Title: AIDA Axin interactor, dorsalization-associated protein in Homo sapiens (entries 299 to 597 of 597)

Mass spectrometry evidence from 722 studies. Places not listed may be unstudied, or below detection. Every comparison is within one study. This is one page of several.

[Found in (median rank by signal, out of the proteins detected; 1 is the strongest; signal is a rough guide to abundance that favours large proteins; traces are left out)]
- HMC3 cells; rank 3600 of 8100 (2 studies, 2300 to 4900)
- MDA-MB-231 cells; rank 3100 of 6000 (18 studies, middle half 2700 to 3700)
- naive pluripotent stem cells; rank 2700 of 4300 (1 study)
- RPMI-8226 cells; rank 3200 of 6200 (2 studies, 2500 to 3900)
- KBM-7 cells; rank 3500 of 7500 (1 study)
- HEK293T cells; rank 3400 of 7000 (23 studies, middle half 2800 to 3600)
- A375 cells; rank 3200 of 6100 (8 studies, middle half 3000 to 3400)
- HT-1080 cells; rank 3700 of 8200 (3 studies, 2000 to 4600)
- Huh7 cells; rank 3600 of 7600 (7 studies, 1700 to 4900)
- astrocytes; rank 3000 of 5600 (1 study)
- OCI-AML3 cells; rank 2700 of 4300 (1 study)
- iPSC-derived macrophages; rank 3500 of 7200 (2 studies, 3200 to 3700)
- AC16 cells; rank 3300 of 6500 (2 studies, 2800 to 3800)
- T-REx-293 cells; rank 3900 of 8900 (1 study)
- OECM-1 cells; rank 3400 of 6700 (1 study)
- A375R cells; rank 3100 of 5600 (1 study)
- bone marrow plasma cells; rank 2600 of 3900 (1 study)
- limbal epithelial stem cells; rank 2600 of 4100 (1 study)
- peripheral blood mononuclear cells; rank 3200 of 6100 (4 studies, 1300 to 3900)
- BE(2)-C cells; rank 3600 of 7400 (1 study)
- MIA PaCa-2 cells; rank 3200 of 6100 (8 studies, middle half 2700 to 3500)
- BT-474 cells; rank 3200 of 6100 (3 studies, 3100 to 4100)
- umbilical vein endothelial cells; rank 3200 of 5900 (3 studies, 2300 to 3400)
- MDA-MB-468 cells; rank 3800 of 8200 (2 studies, 3700 to 3800)
- PSN1 cells; rank 3900 of 8900 (1 study)
- OKF6/TERT1 cells; rank 2700 of 4100 (1 study)
- HEK293 cells; rank 3500 of 7100 (26 studies, middle half 3300 to 3900)
- esophagus; rank 3200 of 5900 (2 studies, 2700 to 3800)
- lentoid bodies; rank 3900 of 8700 (1 study)
- colorectal tumor; rank 3800 of 8000 (2 studies, 3700 to 3900)
- premotor cortex; rank 2600 of 3700 (1 study)
- HepG2 cells; rank 3800 of 8200 (8 studies, middle half 3000 to 4300)
- LX-2 cells; rank 3600 of 7300 (2 studies, 2600 to 4600)
- HT-29 cells; rank 3900 of 8300 (4 studies, 3600 to 4600)
- 451Lu cells; rank 2700 of 4000 (1 study)
- A1847 cells; rank 2800 of 4400 (1 study)
- Huh7 cells (Homo sapiens with SARS coronavirus); rank 3400 of 6500 (1 study)
- skull; rank 2800 of 4200 (2 studies, 2200 to 3300)
- Calu-3 cells (Homo sapiens with Severe acute respiratory syndrome coronavirus 2); rank 3700 of 7400 (3 studies, 2800 to 4800)
- colorectal adenoma; rank 3400 of 6300 (2 studies, 3100 to 3700)
- astrocytes (Homo sapiens with Severe acute respiratory syndrome coronavirus 2); rank 3200 of 5600 (1 study)
- testis; rank 3200 of 5700 (1 study)
- colon mucosa; rank 3000 of 4900 (1 study)
- BLM cells; rank 3800 of 7700 (1 study)
- RPE1 cells; rank 3100 of 5100 (2 studies)
- blood platelets; rank 2800 of 4100 (1 study)
- MEG-01 cells; rank 3700 of 7300 (2 studies)
- oral squamous cell carcinoma; rank 2900 of 4600 (1 study)
- iPSC-derived microglia; rank 3500 of 6700 (2 studies, 3300 to 3800)
- HPNE cells; rank 3000 of 4900 (1 study)
- pancreatic islets; rank 3600 of 6900 (1 study)
- skeletal muscle; rank 3000 of 4900 (2 studies, 2500 to 3500)
- AC16 cells (Homo sapiens with Severe acute respiratory syndrome coronavirus 2); rank 2900 of 4400 (1 study)
- MDA-MB-231-LM2 cells; rank 3200 of 5600 (1 study)
- SK-N-SH cells (Homo sapiens with Severe acute respiratory syndrome coronavirus 2); rank 2900 of 4600 (1 study)
- embryoid bodies; rank 3700 of 7200 (1 study)
- myocardium; rank 3400 of 6000 (1 study)
- transplanted colon organoids; rank 3000 of 4700 (1 study)
- synovial membrane; rank 3600 of 7000 (1 study)
- K029A cells; rank 3500 of 6600 (1 study)
- HFFF-TERT fibroblasts (Homo sapiens with human cytomegalovirus); rank 3300 of 5800 (1 study)
- BeWo b30 cells; rank 2800 of 4000 (1 study)
- SK-MEL-147 cells; rank 3900 of 8000 (1 study)
- HCT116 cells; rank 3700 of 7100 (12 studies, middle half 3200 to 4100)
- HEK293 Flp-In cells; rank 4000 of 8400 (1 study)
- A549-ACE2 cells; rank 3200 of 5100 (3 studies, 3000 to 3500)
- granulosa cells; rank 3000 of 4600 (1 study)
- SK-MEL-2 cells; rank 3900 of 8000 (1 study)
- astrocytes (Homo sapiens with Human immunodeficiency virus 1 with Severe acute respiratory syndrome coronavirus 2); rank 3300 of 5600 (1 study)
- hepatic stellate cells; rank 3600 of 6400 (1 study)
- HaCaT cells; rank 4100 of 8400 (3 studies, 3100 to 4300)
- OCI-Ly1 cells; rank 4000 of 7900 (1 study)
- tumor; rank 3500 of 6200 (1 study)
- TT cells; rank 4000 of 8100 (1 study)
- Calu-3 cells; rank 3900 of 7400 (2 studies, 2700 to 5000)
- CD34+ hematopoietic stem/progenitor cells; rank 3800 of 7000 (1 study)
- SK-BR-3 cells; rank 3400 of 5700 (2 studies, 3300 to 3500)
- high-grade glioma; rank 3100 of 4600 (1 study)
- GP2d cells; rank 3600 of 6200 (1 study)
- LPS141 cells; rank 4200 of 8200 (1 study)
- exocrine pancreas; rank 3800 of 6700 (1 study)
- heart; rank 3000 of 4400 (1 study)
- VL-17A cells; rank 3600 of 6100 (1 study)
- COR-L24 cells; rank 4200 of 8500 (1 study)
- CA1 region of hippocampus; rank 3400 of 5300 (1 study)
- A549-hACE2 cells (Homo sapiens with Severe acute respiratory syndrome coronavirus 2); rank 3800 of 6700 (1 study)
- IGROV1 cells; rank 3300 of 5200 (1 study)
- A549-hACE2 cells; rank 3800 of 6700 (1 study)
- K562 cells; rank 4000 of 7400 (12 studies, middle half 3400 to 4500)
- H460 cells; rank 3800 of 6500 (1 study)
- GAMG cells; rank 3900 of 7000 (2 studies, 3500 to 4400)
- HEL cells; rank 3500 of 5500 (1 study)
- DU145 cells; rank 3700 of 6200 (2 studies, 3400 to 4000)
- THP-1 cells; rank 3600 of 5900 (5 studies, 2700 to 4400)
- cultured cancer cells; rank 4300 of 8300 (1 study)
- A549-ACE2 cells (Homo sapiens with Severe acute respiratory syndrome coronavirus 2); rank 3400 of 5200 (3 studies, 2600 to 3400)
- vertebra; rank 3600 of 5700 (1 study)
- LS180 cells; rank 4900 of 11000 (1 study)
- MCF-7 cells; rank 4200 of 7800 (11 studies, middle half 3600 to 5000)
- KYSE-270 cells; rank 4300 of 8300 (1 study)
- NCI-H2030 cells; rank 4200 of 7900 (1 study)
- cervical squamous cell carcinoma cells; rank 3800 of 6300 (1 study)
- Jurkat cells; rank 4200 of 7600 (6 studies, 3500 to 5100)
- perirhinal cortex; rank 3400 of 4900 (1 study)
- LS1034 cells; rank 4300 of 7900 (1 study)
- pelvis; rank 3600 of 5400 (1 study)
- EA.hy926 cells; rank 4300 of 7900 (2 studies, 3000 to 5600)
- LM2 cells; rank 4200 of 7400 (1 study)
- SK-N-BE(2) cells (Homo sapiens with Human alphaherpesvirus 3); rank 3700 of 5600 (1 study)
- Caco-2 cells (Homo sapiens with Severe acute respiratory syndrome coronavirus 2); rank 3800 of 6100 (2 studies, 2900 to 4800)
- N/TERT-1 keratinocytes; rank 4100 of 6900 (1 study)
- THP-1 macrophages; rank 3900 of 6300 (2 studies, 3400 to 4400)
- KURAMOCHI cells; rank 3500 of 5100 (1 study)
- urothelial cells; rank 4300 of 7500 (1 study)
- gastric cancer cell lines; rank 4300 of 7500 (1 study)
- T47D cells; rank 4100 of 6900 (1 study)
- LS174T cells; rank 3900 of 6000 (1 study)
- intestinal epithelial cell monolayers; rank 3700 of 5500 (1 study)
- anterior lens capsule; rank 3700 of 5500 (1 study)
- RKO cells; rank 4100 of 6600 (4 studies, 3400 to 4800)
- urothelial cells (Homo sapiens with BK polyomavirus); rank 4400 of 7500 (1 study)
- kidney cortex; rank 4000 of 6200 (1 study)
- IMR-90 cells; rank 4400 of 7500 (1 study)
- MV4-11 cells; rank 4400 of 7400 (3 studies, 1300 to 4700)
- HPAC cells; rank 4000 of 6100 (1 study)
- OVCAR-8 cells; rank 4100 of 6300 (2 studies, 3900 to 4200)
- HMy2.C1R cells; rank 4500 of 7700 (1 study)
- sperm; rank 4200 of 6800 (2 studies, 2800 to 5600)
- SU.86.86 cells; rank 4600 of 7900 (1 study)
- retinal pigment epithelium; rank 4300 of 7100 (1 study)
- liver spheroids; rank 4000 of 5900 (1 study)
- jejunal enterocytes; rank 4100 of 6200 (1 study)
- differentiated neural progenitor cells; rank 4000 of 5900 (1 study)
- pelvis bone marrow; rank 3800 of 5500 (1 study)
- metastatic pancreatic ductal adenocarcinoma tumor; rank 4300 of 7000 (1 study)
- TIG-3 cells; rank 4200 of 6700 (1 study)
- liver sinusoidal endothelial cells; rank 4300 of 6800 (1 study)
- enteroids; rank 4100 of 6300 (1 study)
- intestinal organoid monolayers (Homo sapiens with microbial community); rank 4200 of 6300 (1 study)
- kidney tubulointerstitium; rank 4300 of 6800 (1 study)
- QBI-293 cells; rank 4400 of 7000 (1 study)
- NALM-6 cells; rank 4800 of 8100 (1 study)
- head and neck squamous cell carcinoma tumor; rank 5100 of 9200 (1 study)
- THP-1 macrophages (Homo sapiens with Vaccinia virus); rank 4600 of 7200 (1 study)
- EBC-1 cells; rank 4700 of 7100 (1 study)
- SNU-423 cells; rank 4500 of 6600 (1 study)
- cardiac organoids; rank 4500 of 6600 (1 study)
- iPSC-derived retinal pigment epithelium; rank 4900 of 7600 (1 study)
- OPM-2 cells; rank 5100 of 8100 (1 study)
- Huh7 cells (Homo sapiens with Severe acute respiratory syndrome coronavirus 2); rank 4900 of 7600 (1 study)
- OV81.2 cells; rank 4800 of 7200 (1 study)
- 293T cells; rank 5000 of 7600 (1 study)
- U937 cells; rank 4900 of 7300 (1 study)
- Ishikawa cells; rank 4700 of 6800 (1 study)
- NCI-H1568 cells; rank 4900 of 7200 (1 study)
- prostate cancer organoids; rank 4900 of 7100 (1 study)
- 293T cells (Homo sapiens with Severe acute respiratory syndrome coronavirus 2); rank 5100 of 7600 (1 study)
- LP-1 cells; rank 5400 of 8100 (1 study)
- MCF7 and T47D cells; rank 5200 of 7400 (1 study)
- SW1463 cells; rank 5700 of 8600 (1 study)
- lymphoma cell lines; rank 6000 of 9100 (1 study)
- D283 Med cells; rank 6500 of 9600 (1 study)

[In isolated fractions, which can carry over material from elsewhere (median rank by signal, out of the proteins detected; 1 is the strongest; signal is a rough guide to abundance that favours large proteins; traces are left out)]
- AC16 cells, extracellular vesicles; rank 58 of 2000 (1 study)
- LNCaP cells, extracellular vesicles; rank 340 of 3800 (1 study)
- PANC-1 cells, extracellular vesicles; rank 450 of 2500 (1 study)
- iPSC-derived astrocytes, extracellular vesicles; rank 550 of 3600 (1 study)
- foreskin fibroblasts, cytoplasm; rank 890 of 5900 (1 study)
- amniotic fluid, extracellular vesicles; rank 670 of 3400 (1 study)
- iPSC-derived astrocytes, extracellular vesicles (Homo sapiens with JC polyomavirus); rank 700 of 3600 (1 study)
- trophectoderm stem cells, extracellular vesicles; rank 560 of 2300 (1 study)
- PC-3 cells, membranes; rank 990 of 4600 (1 study)
- engineered vascular tissue, ECM-enriched extract (guanidine); rank 1400 of 7800 (1 study)
- LAPC-4 cells, extracellular vesicles; rank 1200 of 5600 (1 study)
- engineered vascular tissue, soluble extract; rank 1600 of 8100 (1 study)
- NBL-S cells, plasma membrane; rank 1200 of 4800 (1 study)
- HEK293T cells, extracellular vesicles; rank 1100 of 4200 (1 study)
- IMR-5 cells, plasma membrane; rank 1200 of 4500 (1 study)
- NLF cells, plasma membrane; rank 1200 of 4300 (1 study)
- SW480 cells, culture medium; rank 1500 of 5100 (1 study)
- fibroblasts, cytosol (Homo sapiens with Murine respirovirus); rank 1700 of 5900 (1 study)
- angular gyrus, sarkosyl-insoluble fraction; rank 2100 of 7500 (1 study)

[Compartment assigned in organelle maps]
- cytoplasm; MRC-5 cells, fibroblasts, liver
- plasma membrane; U2OS cells, HEK293 cells, iNeurons, A549 cells
- cytosol; HFFF2 cells, SGBS adipocytes, SGBS preadipocytes, iPSC-CMs

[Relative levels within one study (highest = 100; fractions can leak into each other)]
- prostate cancer cell lines 100, autonomic ganglia cancer cell lines 98, kidney cancer cell lines 97, bone cancer cell lines 79, down to upper aerodigestive tract cancer cell lines 41
- HCC1143 cells 100, SUM149PT cells 90, MDA-MB-157 cells 84, HCC38 cells 81, down to MCF7 cells 41
- foreskin fibroblasts 100, embryoid bodies 68, induced pluripotent stem cells 57
- fractions of trophectoderm stem cells: extracellular vesicles 100, nanovesicles 8, whole 8
- SK-N-AS cells 100, HEK293T cells 38, CAL-33 cells 23, Jurkat cells 19
- RPE1 cells 100, U2OS cells 68, HEK293T cells 46, HCT116 cells 34
- SNU-182 cells 100, SNU-387 cells 96, Huh7 cells 69, HLE cells 68, down to HepG2 cells 29
- NCI-H1975 cells 100, BLM cells 59, SK-MEL-147 cells 56, SK-MEL-2 cells 55, down to Jurkat cells 25
- AsPC-1 cells 100, Panc 10.05 cells 87, SW1990 cells 80, PANC-1 cells 57, down to MIA PaCa-2 cells 40
- SNU-182 cells 100, SNU-387 cells 94, PH5CH-LTm cells 70, Huh7 cells 70, down to HepG2 cells 29
- NCI-H1975 cells culture medium 100, NCI-H23 cells culture medium 82, NCI-H1437 cells culture medium 47
- GIN8 cells membranes 100, GIN31 cells membranes 80, astrocytes membranes 60, GIN28 cells membranes 29
- K562 cells 100, MOLM-16 cells 75, NOMO-1 cells 17

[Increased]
- human 22Rv1 prostate cancer cells vs human RWPE-1 benign prostate epithelial cells | 22Rv1 prostate cancer cells vs benign RWPE-1 cells, both in MEM | 1.6× (n=3)
- human ASC/TERT1 adipose-derived mesenchymal stem cells carrying an empty vector | osteogenic induction for 14 days vs growth medium (day 0), mock control cells | 1.6× (n=3)
- human GSC456 glioblastoma stem cells | YRDC knockdown vs control knockdown, both in high threonine medium | 1.3× (n=4)
- hepatic progenitor cells (day 9 of differentiation) derived from human embryonic stem cells | HNF4A DNA-binding domain deletion vs wild type, at day 9 | 1.7× (n=4)
- immature hepatocytes (day 16 of differentiation) derived from human embryonic stem cells | HNF4A DNA-binding domain deletion vs wild type, at day 16 | 1.7× (n=4)
- human HMC3 microglial cells | narciclasine (24 h) vs DMSO | 1.6× (n=3)
- H9 human embryonic stem cells differentiating into induced neurons by NGN2 induction | day 1 vs day 0 of neuronal differentiation | 2.9× (n=2)
- H9 human embryonic stem cells differentiating into induced neurons by NGN2 induction | day 2 vs day 0 of neuronal differentiation | 3× (n=2)
- H9 human embryonic stem cells differentiating into induced neurons by NGN2 induction | day 4 vs day 0 of neuronal differentiation | 3.3× (n=2)
- H9 human embryonic stem cells differentiating into induced neurons by NGN2 induction | day 6 vs day 0 of neuronal differentiation | 3.2× (n=2); this study has 3 more such comparisons
- human iPSC-derived NGN2-induced glial-free excitatory neurons (igNeurons) differentiated from iPSCs | 9 days of differentiation vs undifferentiated iPSCs | 2× (n=3)
- human iPSC-derived cells carrying doxycycline-inducible NGN2, cultured feeder-free | day 14 of neuronal induction vs undifferentiated iPSCs | 1.5× (n=3)
- human KOLF2.1J iPSCs differentiated into neurons in culture | day 10 of neuronal differentiation vs undifferentiated iPSCs | 1.5× (n=5)
- human KOLF2.1J iPSCs differentiated into neurons in culture | day 14 of neuronal differentiation vs undifferentiated iPSCs | 1.6× (n=5)
- human KOLF2.1J iPSCs differentiated into neurons in culture | day 28 of neuronal differentiation vs undifferentiated iPSCs | 1.6× (n=5)
- human Ff-I01 iPSCs differentiated into hepatocyte-like cells in 2D culture | day 9 of differentiation vs day 0 iPSCs | 1.5× (n=3)
- kidney organoids differentiated from human induced pluripotent stem cells | day 34 vs day 22 of differentiation | 1.8× (n=3)
- formalin-fixed paraffin-embedded liver tissue from patients with hepatocellular carcinoma | lymphocyte-rich hepatocellular carcinoma vs adjacent normal tissue | 1.7× (n=13)
- human LNCaP prostate cancer cells grown as 3D organoids in matrix | bicalutamide-resistant vs parental | 1.9× (n=4)
- human LNCaP prostate cancer cells grown as 3D organoids in matrix | apalutamide-resistant vs parental | 3.3× (n=4)
- human LNCaP prostate cancer cells vs human RWPE-1 benign prostate epithelial cells | LNCaP prostate cancer cells vs benign RWPE-1 cells, both in MEM | 2.8× (n=3)
- human LUHMES cells differentiated towards neurons in culture | day 15 of differentiation vs day 0, wild type | 3.3× (n=3)
- human MCF10A cells | TGF-β1 (10 days) vs untreated | 1.4× (n=2)
- human MCF7 breast cancer cells | long-term estrogen-deprived (LTED) cells in their own estrogen-free medium vs parental cells in normal medium | 1.6× (n=3)
- human MDA-MB-231 breast cancer cells | palbociclib (7 days) vs DMSO, in serum-containing medium | 1.4× (n=2)
- human MDA-MB-231 breast cancer cells | palbociclib (7 days) vs DMSO, serum-free medium for the last 24 h | 1.4× (n=3)
- formalin-fixed paraffin-embedded pancreas tissue from people | pancreatic ductal adenocarcinoma vs normal | 1.6× (n=9)
- human PC3 prostate cancer cells vs human RWPE-1 benign prostate epithelial cells | PC3 prostate cancer cells vs benign RWPE-1 cells, both in MEM | 3.7× (n=3)
- human ReNcell neural stem cells differentiated into neurons | day 3 vs day 0 of neuronal induction, 2D culture | 1.5× (n=2)
- human ReNcell neural stem cells differentiated into neurons | day 8 vs day 0 of neuronal induction, 2D culture | 1.9× (n=2)
- human ReNcell neural stem cells differentiated into neurons | day 18 vs day 0 of neuronal induction, 2D culture | 2.1× (n=2)
- human ReNcell neural stem cells differentiated into neurons | day 8 vs day 0 of neuronal induction, 3D culture | 1.4× (n=2)
- human ReNcell neural stem cells differentiated into neurons | day 18 vs day 0 of neuronal induction, 3D culture | 1.4× (n=2)
- human SH-SY5Y neuroblastoma cells | retinoic acid (7 days) vs vehicle | 1.8× (n=3)
- human THP-1 monocytic cells | 40 nM bis-HTE-dd-cGAMP for 18 h vs untreated | 1.7× (n=4)
- human WI-38 fibroblast cells | aging vs control | 1.7×

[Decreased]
- primary B cells isolated from human peripheral blood and cultured | EBV infection (2 days) vs uninfected | 2.1× (n=3)
- primary B cells isolated from human peripheral blood and cultured | EBV infection (4 days) vs uninfected | 2.8× (n=3)
- primary B cells isolated from human peripheral blood and cultured | EBV infection (7 days) vs uninfected | 3.1× (n=3)
- primary B cells isolated from human peripheral blood and cultured | EBV infection (14 days) vs uninfected | 3.5× (n=3)
- primary B cells isolated from human peripheral blood and cultured | EBV infection (28 days) vs uninfected | 4× (n=3)
- primary chronic lymphocytic leukemia B cells from peripheral blood of patients, cultured ex vivo | 96 h after BCR stimulation vs before stimulation | 2.2× (n=6)
- adipocytes differentiated in culture from stromal vascular fraction cells of human subcutaneous adipose tissue | rosiglitazone vs solvent control | 1.6× (n=7)
- pan-cytokeratin-positive keratinocytes laser-microdissected from FFPE skin biopsies of people | toxic epidermal necrolysis vs healthy skin | 1.6× (n=5)
- human HFF-1 foreskin fibroblasts | HCMV infection (72 h) vs mock, in wild-type cells | 1.5× (n=4)
- human Huh7 hepatoma cells | MERS-CoV infection (24 h) vs mock | 1.5× (n=3)
- human induced pluripotent stem cells 201B7 vs human dermal fibroblasts HDF1388 in culture | iPSC 201B7 vs parental dermal fibroblasts | 3.1× (n=3)
- infrarenal abdominal aorta tissue from human adults | aneurysm tissue without thrombus vs control aorta | 2.5× (n=5)
- small extracellular vesicles from the supernatant of human iPSC-derived astrocytes | JC polyomavirus infection (day 14) vs mock infection | 1.7× (n=4)
- small extracellular vesicles from the supernatant of human iPSC-derived astrocytes | JC polyomavirus infection (day 21) vs mock infection | 1.6× (n=4)
- small extracellular vesicles from the supernatant of human iPSC-derived astrocytes | JC polyomavirus infection (day 28) vs mock infection | 1.8× (n=4)
- small extracellular vesicles from the supernatant of human iPSC-derived astrocytes | TNFα and IL-1β stimulation (14 days) vs unstimulated | 1.5× (n=5)
- human Ff-I01 iPSCs differentiated into hepatocyte-like cells in 2D culture | day 17 of differentiation vs day 0 iPSCs | 1.5× (n=2)
- human Ff-I01 iPSCs differentiated into hepatocyte-like cells in 2D culture | day 21 of differentiation vs day 0 iPSCs | 2.2× (n=3)
- human K029A melanoma cells | chronic BRAF-inhibitor resistant vs parental, both DMSO-treated | 1.5× (n=3)
- lysosomes isolated by Lyso-IP from human K562 CRISPRi cells (total lysosomal extract) | ATP6V1E1 knockdown vs non-targeting control | 2.9× (n=3)
- immortalized human KM155C25 skeletal muscle satellite cells | differentiation day 3 (72 h) vs proliferating myoblasts (day -1) | 1.4× (n=3)
- immortalized human KM155C25 skeletal muscle satellite cells | differentiation day 4 (96 h) vs proliferating myoblasts (day -1) | 1.6× (n=3)
- human LNCaP cells grown in charcoal-stripped serum medium | 10 nM R1881 vs ethanol vehicle | 2.6× (n=3)
- laser-microdissected cells from FFPE lymph node tissue of a patient with composite lymphoma | classical Hodgkin lymphoma cells vs small lymphocytic lymphoma cells | 2.4× (n=4, technical repeats)
- primary human myotubes differentiated in culture from skeletal muscle myoblasts in serum-free medium | IGF1 supplementation vs none, day 3 of differentiation | 1.7× (n=4)
- primary human myotubes differentiated in culture from skeletal muscle myoblasts in serum-free medium | IGF1 supplementation vs none, day 5 of differentiation | 1.7× (n=4)
- primary human myotubes differentiated in culture from skeletal muscle myoblasts in serum-free medium | IGF1 supplementation vs none, day 7 of differentiation | 1.6× (n=4)
- primary human myotubes differentiated in culture from skeletal muscle myoblasts in serum-free medium | day 10 vs day 1 of differentiation, with IGF1 | 1.6× (n=4)
- pancreatic cells differentiated in vitro from human embryonic stem cell line HUES8 | day 59 duct-like organoids vs day 13 pancreatic progenitors | 1.9× (n=3)
- single human PC3 prostate cancer cells | cisplatin-induced drug-resistant cells vs parental | 1.7× (n=72)
- full-thickness skin biopsies from leg wounds of healthy older adults | 7 days after wounding vs 1 day after wounding | 1.4× (n=14)
- in vitro stimulated primary human T cells | chronic vs acute stimulation at day 6 | 3.2× (n=3)
- in vitro stimulated primary human T cells | chronic vs acute stimulation at day 8 | 2.9× (n=3)
- PMA-differentiated human THP-1 macrophages vs human THP-1 cells | PMA-differentiated M0 macrophages vs undifferentiated THP-1 monocytes | 1.6× (n=3)
- tissue-engineered human veins | reconditioning with whole blood vs decellularized | 1.3× (n=15)

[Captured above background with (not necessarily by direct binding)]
- anti-AAK1 immunoprecipitates from human hTERT RPE1 cells | anti-AAK1 IP from wild-type vs AAK1 knockout cells | 5.8× (n=4)

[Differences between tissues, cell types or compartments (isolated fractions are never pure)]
- Homo sapiens | embryonal carcinoma cells vs foreskin fibroblasts | quantified only in Fibroblasts (n=3)
- Homo sapiens | primary adipocytes vs stromal vascular fraction | 2× higher (n=7)
- guanidine-HCl extracts of thoracic aortic aneurysm tissue from patients | heparin cation exchange peak vs protein extract | 7× higher (n=4)
- extracellular vesicles isolated by density gradient from postmortem brain tissue of individuals with Alzheimer's disease | density fraction 4 (endo-lysosomal-enriched EVs) vs fraction 1 (plasma membrane-enriched EVs) | 4.2× higher (n=8)
- Homo sapiens cardiac progenitor cells extracellular vesicles | P1 subpopulation vs unfractionated bulk sEVs | 3.3× higher (n=4)
- Homo sapiens CD4+ T cells | nucleus vs cytosol, resting cells | 4.1× lower (n=3)
- Homo sapiens CD4+ T cells | membrane/organelle fraction vs cytosol, resting cells | 2.6× lower (n=3)
- cortical brain tissue of healthy adult humans | isolated cerebral vessels vs bulk cortical tissue | 2.7× lower (n=4)
- Homo sapiens | cultured fibroblasts vs cultured keratinocytes | 4.1× higher (n=5)
- Homo sapiens | embryonic stem cells vs foreskin fibroblasts | quantified only in Fibroblasts (n=3)
- laser-capture microdissected formalin-fixed lung tissue from humans | fibroblastic foci vs IPF alveoli | 820× lower (n=12)
- Homo sapiens | fibroblasts vs iPSCs | 1.7× higher (n=3)
- Homo sapiens foreskin fibroblasts | nuclear vs cytoplasmic fraction, mock-infected | 6.9× lower (n=3)
- Homo sapiens HEK293F cells | nuclear fraction vs cytoplasmic fraction | 1.6× lower (n=4)
- Homo sapiens | hepatic stellate cells vs hepatocytes | 7.3× higher (n=3)
- Homo sapiens | HepG2 cells vs PH5CH hepatocytes | 2.2× lower (n=3)
- Homo sapiens | HT-29 cells vs iPSCs | 1.6× lower (n=3)
- extracellular vesicles from conditioned medium of human Jurkat cells | 30,000 g pellet vs 10,000 g pellet | 2.4× higher (n=3)
- extracellular vesicles from conditioned medium of human Jurkat cells | 100,000 g pellet vs 10,000 g pellet | 4.6× higher (n=3)
- Homo sapiens | PC3 vs 22RV1 cells, both vehicle controls in full medium | 2.3× higher (n=2)
- Homo sapiens | RKO cells vs iPSCs | 3× lower (n=3)
- human SW480 colorectal cancer cells | small extracellular vesicles vs cell lysate | quantified only in SW480 sEV (n=3)
- human SW480 colorectal cancer cells | large extracellular vesicles vs cell lysate | quantified only in SW480 lEV (n=3)
- human SW620 colorectal cancer cells | small extracellular vesicles vs cell lysate | 11× higher (n=3)
- human SW620 colorectal cancer cells | large extracellular vesicles vs cell lysate | 9.1× higher (n=3)
- Homo sapiens | fibroblast-like synoviocytes vs mesenchymal stromal cells | 1.6× higher (n=5)
- Homo sapiens trophectoderm stem cells | extracellular vesicles vs whole cell lysate | 14× higher (n=6)

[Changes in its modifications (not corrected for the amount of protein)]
- S144 phosphorylation (Q96BJ3): human iPSC-derived alveolar epithelial type 2 cells carrying doxycycline-inducible KRAS G12D | doxycycline-induced KRAS G12D vs vehicle | 1.4× lower (n=4)
- S144 phosphorylation (Q96BJ3): human PANC-1 pancreatic carcinoma cells | vvDD-IL2 vaccinia virus infection vs mock | 1.3× higher (n=4)
- S162 phosphorylation (Q96BJ3): human retinal pigment epithelial cells | okadaic acid vs untreated | 1.5× higher (n=3)